**Rdh13 – Retinol dehydrogenase 13, Rattus norvegicus [D3ZFR9]**

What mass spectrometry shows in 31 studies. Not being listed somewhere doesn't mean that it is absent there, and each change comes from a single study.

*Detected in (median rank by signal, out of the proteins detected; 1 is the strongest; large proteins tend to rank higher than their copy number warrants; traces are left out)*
right ventricle [#1600 of 5300 (1 study)]
left ventricle [#1800 of 5400 (1 study)]
kidney tubules [#2000 of 5900 (1 study)]
heart left ventricle [#1600 of 3400 (3 studies, 1500 to 2200)]
heart [#1900 of 4600 (5 studies, 1600 to 2500)]
kidney [#2400 of 7600 (2 studies, 1900 to 3000)]
right atrium [#2400 of 5700 (1 study)]
left atrium [#2500 of 5600 (1 study)]
glomerulus [#2600 of 6200 (1 study)]
spinal cord [#2800 of 6700 (2 studies, 2100 to 3600)]
liver [#2400 of 3900 (6 studies, 1800 to 2800)]
prostate [#2400 of 3900 (1 study)]
frontal cortex [#2800 of 4800 (1 study)]
NR8383 cells [#3300 of 6000 (1 study)]
hippocampus [#3500 of 6800 (4 studies, 2900 to 4600)]
neurointermediate lobe of pituitary [#3600 of 7000 (1 study)]
cardiomyocytes [#3300 of 5500 (1 study)]
cultured neuronal cells [#3600 of 6300 (1 study)]
cerebellar white matter [#3400 of 4900 (1 study)]
INS-1E cells [#6500 of 10000 (1 study)]

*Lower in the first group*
frontal cortex of 30-week-old rats | spontaneously hypertensive vs Wistar Kyoto rats, both 30 weeks old | 1.8-fold (n=4)
frontal cortex of 40-week-old rats | spontaneously hypertensive vs Wistar Kyoto rats, both 40 weeks old | 1.8-fold (n=4)
neonatal rat ventricular myocytes in culture | Tbx18 transduction vs GFP transduction | 1.4-fold (n=5)

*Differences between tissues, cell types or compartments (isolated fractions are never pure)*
Rattus norvegicus INS-1E cells | membrane fraction vs total lysate | 2.2-fold higher (n=3)